## Cytochrome c oxidase subunit (COX6B), Sus scrofa

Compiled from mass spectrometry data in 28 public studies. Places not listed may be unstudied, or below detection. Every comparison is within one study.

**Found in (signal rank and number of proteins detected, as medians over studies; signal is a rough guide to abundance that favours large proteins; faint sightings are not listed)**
  right atrium [no. 100 of 5200 (1 study)]
  left atrium [no. 130 of 5200 (1 study)]
  heart left ventricle [no. 100 of 2400 (2 studies, 78 to 130)]
  right ventricle [no. 170 of 5000 (1 study)]
  cerebral cortex [no. 190 of 4600 (1 study)]
  heart [no. 150 of 2400 (1 study)]
  left ventricle [no. 220 of 5000 (1 study)]
  caudate nucleus [no. 230 of 5100 (1 study)]
  skeletal muscle [no. 150 of 780 (1 study)]
  glomerulus [no. 200 of 1400 (1 study)]
  liver [no. 380 of 3700 (2 studies, 180 to 570)]
  lung [no. 500 of 4600 (1 study)]
  proximal colon [no. 500 of 3500 (1 study)]
  oocytes [no. 370 of 1700 (1 study)]
  fermented sausage (Sus scrofa with Lactococcus lactis) [no. 440 of 1900 (1 study)]
  lung [no. 690 of 4200 (2 studies, 680 to 690)]
  vocal fold [no. 450 of 1600 (1 study)]
  distal colon [no. 720 of 3200 (1 study)]
  airway leukocytes [no. 680 of 2400 (1 study)]
  jejunum [no. 520 of 1300 (1 study)]
  lung lower lobe [no. 830 of 3200 (1 study)]
  lung upper lobe [no. 860 of 2900 (1 study)]
  jejunum [no. 1100 of 3500 (1 study)]
  cecum [no. 1100 of 3500 (1 study)]
  heart [no. 690 of 1400 (1 study)]
  jejunum (Sus scrofa domesticus with Porcine epidemic diarrhea virus) [no. 830 of 1300 (1 study)]
  breast [no. 1200 of 2200 (1 study)]
  anterior pituitary cells [no. 2100 of 6400 (1 study)]
  granulosa cells [no. 1700 of 3700 (2 studies, 1200 to 2100)]
  stomach pylorus [no. 1600 of 3000 (1 study)]
  artery [no. 1500 of 2100 (1 study)]
  endometrium [no. 2700 of 5100 (1 study)]
  kidney [no. 2200 of 3300 (1 study)]
  pituitary gland [no. 3800 of 6400 (1 study)]

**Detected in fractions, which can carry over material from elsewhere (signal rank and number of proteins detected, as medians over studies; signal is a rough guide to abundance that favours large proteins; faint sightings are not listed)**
  gastric parietal cells, stimulation-associated vesicles [no. 120 of 2400 (1 study)]
  stomach, decellularized extracellular matrix [no. 48 of 310 (1 study)]
  gastric parietal cells, tubulovesicles [no. 150 of 2400 (1 study)]
  stomach, extracellular matrix [no. 85 of 560 (1 study)]
  small intestine, decellularized extracellular matrix [no. 150 of 730 (1 study)]